Title: Mouse cecal microbiota proteome after anaerobic incubation in M9 medium with unlabeled glucose (1 to 228 of 5947)

Microbes from mouse cecal contents were incubated anaerobically in deoxygenated M9 minimal medium, with sodium thioglycolate as a reducing agent and ordinary (12C) glucose as the carbon source. This is the unlabeled control for a stable isotope probing experiment, in which uniformly 13C-labeled glucose is used to mark proteins newly made by the microbes that take up glucose. Proteins were identified against a catalogue of genomes assembled from mouse gut metagenomes, so each entry belongs to a particular catalogue genome, and many carry only generic annotations such as hypothetical protein.

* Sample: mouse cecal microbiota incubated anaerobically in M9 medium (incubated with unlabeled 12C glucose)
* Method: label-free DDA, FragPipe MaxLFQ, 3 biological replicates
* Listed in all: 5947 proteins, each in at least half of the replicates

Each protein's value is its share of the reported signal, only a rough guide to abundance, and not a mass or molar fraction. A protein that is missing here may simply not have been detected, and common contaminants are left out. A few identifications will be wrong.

1. MGYG000337303_00436 (Elongation factor Tu)	5%
2. MGYG000375822_00427 (Glyceraldehyde-3-phosphate dehydrogenase)	1.7%
3. MGYG000387558_01758 (Glyceraldehyde-3-phosphate dehydrogenase A)	0.89%
4. MGYG000327779_01580 (hypothetical protein)	0.84%
5. MGYG000408344_01403 (Enolase)	0.76%
6. MGYG000321732_03095 (Elongation factor Tu)	0.54%
7. MGYG000400478_01708 (Phosphoenolpyruvate carboxykinase (ATP))	0.52%
8. MGYG000380719_00453 (hypothetical protein)	0.47%
9. MGYG000383391_02209 (Glyceraldehyde-3-phosphate dehydrogenase)	0.46%
10. MGYG000405847_03265 (Outer membrane protein 40)	0.38%
11. MGYG000377184_03074 (Reverse rubrerythrin-1)	0.37%
12. MGYG000391305_00752 (Acetyl-CoA acetyltransferase)	0.35%
13. MGYG000401663_00492 (hypothetical protein)	0.34%
14. MGYG000361547_03655 (Elongation factor Tu)	0.34%
15. MGYG000324229_01320 (Elongation factor Tu)	0.33%
16. MGYG000371501_00630 (Glyceraldehyde-3-phosphate dehydrogenase A)	0.32%
17. MGYG000346396_02952 (Reverse rubrerythrin-1)	0.31%
18. MGYG000330780_02475 (hypothetical protein)	0.3%
19. MGYG000362006_00990 (Glyceraldehyde-3-phosphate dehydrogenase)	0.3%
20. MGYG000330780_02308 (Oligosaccharides import ATP-binding protein MsmX)	0.29%
21. MGYG000401598_01623 (3-hydroxybutyryl-CoA dehydrogenase)	0.28%
22. MGYG000391305_01961 (Flagellin B)	0.28%
23. MGYG000324732_00917 (60 kDa chaperonin)	0.27%
24. MGYG000334220_01362 (NAD(P)-specific glutamate dehydrogenase)	0.26%
25. MGYG000406755_01471 (General stress protein CTC)	0.26%
26. MGYG000410375_00270 (30S ribosomal protein S4)	0.26%
27. MGYG000323440_00482 (hypothetical protein)	0.25%
28. MGYG000341585_01412 (30S ribosomal protein S17)	0.25%
29. MGYG000323431_01849 (Elongation factor G)	0.24%
30. MGYG000424319_00317 (Elongation factor Tu 2)	0.23%
31. MGYG000325615_01435 (Fructose-bisphosphate aldolase)	0.23%
32. MGYG000321766_03720 (60 kDa chaperonin)	0.23%
33. MGYG000326238_02305 (50S ribosomal protein L7/L12)	0.23%
34. MGYG000361547_03649 (Caffeyl-CoA reductase-Etf complex subunit CarD)	0.22%
35. MGYG000322166_00859 (Elongation factor Tu 2)	0.22%
36. MGYG000329899_01718 (Caffeyl-CoA reductase-Etf complex subunit CarE)	0.22%
37. MGYG000387120_02824 (hypothetical protein)	0.21%
38. MGYG000327779_00335 (Membrane lipoprotein TpN32)	0.21%
39. MGYG000434364_01475 (hypothetical protein)	0.21%
40. MGYG000368543_01884 (Acyl-CoA dehydrogenase, short-chain specific)	0.2%
41. MGYG000413318_00080 (Fructose-bisphosphate aldolase)	0.2%
42. MGYG000323431_01834 (Ketol-acid reductoisomerase (NAD(+)))	0.2%
43. MGYG000376325_01135 (Chaperone protein DnaK)	0.2%
44. MGYG000322733_01228 (30S ribosomal protein S19)	0.2%
45. MGYG000430460_01797 (Pyruvate:ferredoxin oxidoreductase)	0.19%
46. MGYG000328454_00269 (Acyl-CoA dehydrogenase, short-chain specific)	0.19%
47. MGYG000412059_00677 (ATP synthase subunit beta)	0.19%
48. MGYG000357287_01061 (60 kDa chaperonin)	0.18%
49. MGYG000322328_01990 (50S ribosomal protein L7/L12)	0.18%
50. MGYG000325074_00688 (Caffeyl-CoA reductase-Etf complex subunit CarE)	0.18%
51. MGYG000411896_01028 (50S ribosomal protein L10)	0.17%
52. MGYG000393568_01075 (Phosphoenolpyruvate carboxykinase (ATP))	0.17%
53. MGYG000325182_03217 (Pyruvate, phosphate dikinase)	0.16%
54. MGYG000412028_01554 (Urease subunit beta)	0.16%
55. MGYG000381076_01268 (Ketol-acid reductoisomerase (NAD(+)))	0.16%
56. MGYG000338765_00227 (Ketol-acid reductoisomerase (NAD(+)))	0.16%
57. MGYG000324920_01922 (Reverse rubrerythrin-1)	0.15%
58. MGYG000325108_00780 (Ketol-acid reductoisomerase (NADP(+)))	0.15%
59. MGYG000407982_03270 (30S ribosomal protein S5)	0.15%
60. MGYG000374158_01037 (hypothetical protein)	0.15%
61. MGYG000410551_01552 (hypothetical protein)	0.15%
62. MGYG000401640_02966 (50S ribosomal protein L2)	0.15%
63. MGYG000360704_01929 (Glyceraldehyde-3-phosphate dehydrogenase)	0.15%
64. MGYG000324885_01156 (Pyruvate:ferredoxin oxidoreductase)	0.15%
65. MGYG000405774_02613 (hypothetical protein)	0.15%
66. MGYG000325648_02357 (Phosphoenolpyruvate carboxykinase (ATP))	0.15%
67. MGYG000325648_00693 (hypothetical protein)	0.15%
68. MGYG000361802_01573 (50S ribosomal protein L15)	0.15%
69. MGYG000340656_02877 (Fumarate reductase flavoprotein subunit)	0.15%
70. MGYG000347674_00706 (Rubrerythrin)	0.14%
71. MGYG000384035_01934 (Urease subunit alpha)	0.14%
72. MGYG000324885_02964 (50S ribosomal protein L7/L12)	0.14%
73. MGYG000333948_00833 (Formate acetyltransferase)	0.14%
74. MGYG000355473_01214 (Phosphoglycerate kinase)	0.14%
75. MGYG000399297_01479 (Caffeyl-CoA reductase-Etf complex subunit CarE)	0.14%
76. MGYG000408278_00955 (Elongation factor Tu)	0.14%
77. MGYG000326119_01770 (Elongation factor Tu)	0.14%
78. MGYG000321991_00460 (Elongation factor Tu 2)	0.14%
79. MGYG000325569_01034 (Elongation factor Tu)	0.14%
80. MGYG000370753_01326 (60 kDa chaperonin)	0.14%
81. MGYG000338621_01523 (Enolase)	0.14%
82. MGYG000406270_01711 (30S ribosomal protein S9)	0.14%
83. MGYG000372965_01322 (30S ribosomal protein S13)	0.14%
84. MGYG000346535_01061 (Phosphoserine aminotransferase)	0.14%
85. MGYG000374319_02031 (Enolase)	0.13%
86. MGYG000396639_00220 (Formate acetyltransferase)	0.13%
87. MGYG000334220_01675 (hypothetical protein)	0.13%
88. MGYG000336174_03037 (hypothetical protein)	0.13%
89. MGYG000367279_00959 (Phosphoglycerate kinase)	0.13%
90. MGYG000325892_02429 (30S ribosomal protein S13)	0.13%
91. MGYG000392527_00982 (50S ribosomal protein L15)	0.13%
92. MGYG000400977_00786 (hypothetical protein)	0.13%
93. MGYG000372663_02278 (ATP synthase subunit alpha)	0.13%
94. MGYG000354374_00898 (Glyceraldehyde-3-phosphate dehydrogenase)	0.13%
95. MGYG000330875_01395 (Phosphoenolpyruvate carboxykinase (ATP))	0.13%
96. MGYG000399117_01546 (Pyrophosphate--fructose 6-phosphate 1-phosphotransferase)	0.13%
97. MGYG000321748_00040 (Elongation factor Tu)	0.13%
98. MGYG000350663_00619 (Chaperone protein DnaK)	0.13%
99. MGYG000368306_00249 (O-acetyl-L-homoserine sulfhydrylase)	0.13%
100. MGYG000411298_01891 (Fructose-bisphosphate aldolase)	0.13%
101. MGYG000333300_00385 (Glucose-6-phosphate isomerase)	0.13%
102. MGYG000325853_01417 (Phosphoenolpyruvate carboxykinase (ATP))	0.12%
103. MGYG000345500_01545 (Urease subunit alpha)	0.12%
104. MGYG000404042_00791 (50S ribosomal protein L1)	0.12%
105. MGYG000367947_01884 (Triosephosphate isomerase)	0.12%
106. MGYG000360693_00980 (Enolase)	0.12%
107. MGYG000388839_00989 (30S ribosomal protein S13)	0.12%
108. MGYG000388497_01377 (hypothetical protein)	0.12%
109. MGYG000430281_00274 (TonB-dependent receptor P39)	0.12%
110. MGYG000331866_00538 (Malate dehydrogenase)	0.12%
111. MGYG000360411_01863 (Enolase)	0.12%
112. MGYG000327453_00606 (30S ribosomal protein S19)	0.12%
113. MGYG000350663_01714 (hypothetical protein)	0.12%
114. MGYG000413546_00143 (50S ribosomal protein L3)	0.12%
115. MGYG000323448_02642 (TonB-dependent receptor SusC)	0.12%
116. MGYG000365986_00363 (30S ribosomal protein S13)	0.12%
117. MGYG000363073_00102 (Formate--tetrahydrofolate ligase)	0.12%
118. MGYG000338133_02125 (50S ribosomal protein L9)	0.12%
119. MGYG000337931_00212 (Phosphoglycerate kinase)	0.12%
120. MGYG000328655_01082 (Elongation factor Tu)	0.12%
121. MGYG000383148_00872 (Malate dehydrogenase)	0.11%
122. MGYG000325711_01607 (Caffeyl-CoA reductase-Etf complex subunit CarE)	0.11%
123. MGYG000325437_00157 (50S ribosomal protein L35)	0.11%
124. MGYG000341583_00311 (50S ribosomal protein L14)	0.11%
125. MGYG000350310_02351 (Protein FixB)	0.11%
126. MGYG000323431_01352 (Phosphatidylserine decarboxylase proenzyme 2)	0.11%
127. MGYG000324885_02932 (hypothetical protein)	0.11%
128. MGYG000324474_02220 (General stress protein CTC)	0.11%
129. MGYG000400074_02302 (hypothetical protein)	0.11%
130. MGYG000356465_01048 (Elongation factor Ts)	0.11%
131. MGYG000425178_00662 (Elongation factor Tu)	0.11%
132. MGYG000325475_01149 (50S ribosomal protein L24)	0.11%
133. MGYG000426760_00487 (Pyruvate, phosphate dikinase)	0.11%
134. MGYG000408695_00009 (Urease subunit alpha)	0.11%
135. MGYG000332414_00289 (Outer membrane protein 40)	0.11%
136. MGYG000410066_00502 (5-methyltetrahydrofolate:corrinoid/iron-sulfur protein co-methyltransferase)	0.11%
137. MGYG000346396_01394 (Protease 4)	0.1%
138. MGYG000350310_02180 (Hydroxypyruvate reductase)	0.1%
139. MGYG000354433_01586 (hypothetical protein)	0.1%
140. MGYG000343364_01209 (Elongation factor Tu)	0.1%
141. MGYG000355937_01031 (Elongation factor Tu-A)	0.1%
142. MGYG000334220_01854 (putative lipoprotein YiaD)	0.1%
143. MGYG000434381_01409 (TonB-dependent receptor SusC)	0.1%
144. MGYG000362887_00416 (NADP-dependent malic enzyme)	0.1%
145. MGYG000337377_00167 (Elongation factor Tu)	0.1%
146. MGYG000326238_02256 (Transketolase)	0.1%
147. MGYG000331866_00749 (50S ribosomal protein L13)	0.1%
148. MGYG000338880_00375 (Glyceraldehyde-3-phosphate dehydrogenase A)	0.099%
149. MGYG000373154_01212 (hypothetical protein)	0.099%
150. MGYG000369150_00520 (Chaperone protein DnaK)	0.098%
151. MGYG000407349_00648 (hypothetical protein)	0.098%
152. MGYG000330327_01244 (50S ribosomal protein L5)	0.097%
153. MGYG000390475_02043 (Triosephosphate isomerase)	0.097%
154. MGYG000350222_00149 (Rubrerythrin-1)	0.097%
155. MGYG000371432_02327 (Fructose-bisphosphate aldolase)	0.097%
156. MGYG000331201_01842 (60 kDa chaperonin)	0.096%
157. MGYG000323366_01892 (50S ribosomal protein L33 2)	0.096%
158. MGYG000331458_00101 (50S ribosomal protein L7/L12)	0.096%
159. MGYG000344209_03466 (hypothetical protein)	0.096%
160. MGYG000380147_02160 (Elongation factor G)	0.095%
161. MGYG000390475_01784 (hypothetical protein)	0.095%
162. MGYG000327779_00178 (Dipeptide-binding protein DppE)	0.095%
163. MGYG000407876_01126 (hypothetical protein)	0.095%
164. MGYG000359256_00403 (Chaperone protein ClpB)	0.094%
165. MGYG000337415_01458 (hypothetical protein)	0.094%
166. MGYG000343557_01333 (NADP-specific glutamate dehydrogenase)	0.094%
167. MGYG000349813_00346 (Glycogen phosphorylase)	0.092%
168. MGYG000331282_01852 (Elongation factor Tu)	0.091%
169. MGYG000342832_00348 (50S ribosomal protein L20)	0.091%
170. MGYG000429266_02246 (50S ribosomal protein L4)	0.09%
171. MGYG000355100_03496 (hypothetical protein)	0.09%
172. MGYG000335379_01379 (Flagellin B)	0.089%
173. MGYG000425378_00192 (NADP-specific glutamate dehydrogenase)	0.089%
174. MGYG000395479_00943 (Elongation factor Tu)	0.089%
175. MGYG000408178_01417 (3-isopropylmalate dehydratase large subunit)	0.088%
176. MGYG000328581_00414 (30S ribosomal protein S7)	0.088%
177. MGYG000325716_01447 (Glyceraldehyde-3-phosphate dehydrogenase A)	0.087%
178. MGYG000324184_02746 (hypothetical protein)	0.087%
179. MGYG000374746_00518 (Polyribonucleotide nucleotidyltransferase)	0.087%
180. MGYG000368022_01902 (hypothetical protein)	0.087%
181. MGYG000358934_00610 (Tol-Pal system protein TolQ)	0.086%
182. MGYG000387077_00844 (hypothetical protein)	0.086%
183. MGYG000401373_00543 (Phosphoenolpyruvate carboxykinase (ATP))	0.086%
184. MGYG000352374_02741 (Fructose-bisphosphate aldolase)	0.086%
185. MGYG000328656_00964 (Corrinoid/iron-sulfur protein large subunit)	0.086%
186. MGYG000428623_01283 (DNA-directed RNA polymerase subunit beta)	0.086%
187. MGYG000376325_00564 (hypothetical protein)	0.085%
188. MGYG000368744_00931 (Malonyl CoA-acyl carrier protein transacylase)	0.085%
189. MGYG000403287_02670 (Alkyl hydroperoxide reductase C)	0.085%
190. MGYG000380060_02185 (Oxaloacetate decarboxylase alpha chain)	0.085%
191. MGYG000342985_02984 (Phosphoglucomutase)	0.085%
192. MGYG000335221_02021 (NAD(P)-specific glutamate dehydrogenase)	0.085%
193. MGYG000372663_00910 (hypothetical protein)	0.085%
194. MGYG000336678_01265 (50S ribosomal protein L21)	0.085%
195. MGYG000385947_00472 (hypothetical protein)	0.084%
196. MGYG000324226_02028 (3-oxoacyl-[acyl-carrier-protein] synthase 2)	0.083%
197. MGYG000337415_02622 (hypothetical protein)	0.083%
198. MGYG000325658_00810 (50S ribosomal protein L19)	0.083%
199. MGYG000323917_03316 (3-hydroxybutyryl-CoA dehydrogenase)	0.083%
200. MGYG000322351_01478 (50S ribosomal protein L4)	0.081%
201. MGYG000425146_00508 (30S ribosomal protein S5)	0.081%
202. MGYG000399124_01358 (Propionyl-CoA carboxylase beta chain)	0.081%
203. MGYG000409315_00361 (Glutamine synthetase)	0.081%
204. MGYG000331717_02698 (Serine hydroxymethyltransferase)	0.081%
205. MGYG000329615_00170 (Bifunctional protein FolD protein)	0.081%
206. MGYG000350177_00525 (Pyruvate, phosphate dikinase)	0.081%
207. MGYG000364802_00805 (hypothetical protein)	0.081%
208. MGYG000327386_03184 (Methylmalonyl-CoA mutase large subunit)	0.08%
209. MGYG000396873_02352 (O-acetyl-L-homoserine sulfhydrylase)	0.08%
210. MGYG000434364_01801 (Thioredoxin)	0.08%
211. MGYG000427203_01621 (Acetyl-CoA acetyltransferase)	0.08%
212. MGYG000434449_00717 (Caffeyl-CoA reductase-Etf complex subunit CarD)	0.08%
213. MGYG000325751_00810 (Pyruvate, phosphate dikinase)	0.079%
214. MGYG000404295_02798 (hypothetical protein)	0.079%
215. MGYG000386473_00952 (Corrinoid/iron-sulfur protein small subunit)	0.077%
216. Zg16 (Zymogen granule membrane protein 16)	0.077%
217. MGYG000333347_00437 (hypothetical protein)	0.077%
218. MGYG000411104_00986 (Phosphoglycerate kinase)	0.076%
219. MGYG000350222_00517 (50S ribosomal protein L5)	0.075%
220. MGYG000332843_00596 (Carbon monoxide dehydrogenase 1)	0.075%
221. MGYG000326238_00774 (hypothetical protein)	0.075%
222. MGYG000325108_01291 (hypothetical protein)	0.075%
223. MGYG000359256_02231 (hypothetical protein)	0.075%
224. MGYG000388400_00868 (Bacterial non-heme ferritin)	0.075%
225. MGYG000326039_00638 (Acetyl-CoA acetyltransferase)	0.073%
226. MGYG000411171_00378 (DNA-directed RNA polymerase subunit beta')	0.072%
227. MGYG000331070_00789 (hypothetical protein)	0.072%
228. MGYG000360803_01895 (50S ribosomal protein L7/L12)	0.072%

The most abundant proteins are core bacterial machinery: elongation factor Tu, glyceraldehyde-3-phosphate dehydrogenase, enolase, fructose-bisphosphate aldolase, chaperonins and ribosomal proteins, most of them contributed by more than one genome. Enzymes of anaerobic fermentation also rank high, including pyruvate:ferredoxin oxidoreductase and the acetyl-CoA acetyltransferase, 3-hydroxybutyryl-CoA dehydrogenase and short-chain acyl-CoA dehydrogenase of the butyrate-forming route. Because the catalogue holds many closely related genomes, one protein from one organism can be split across several entries.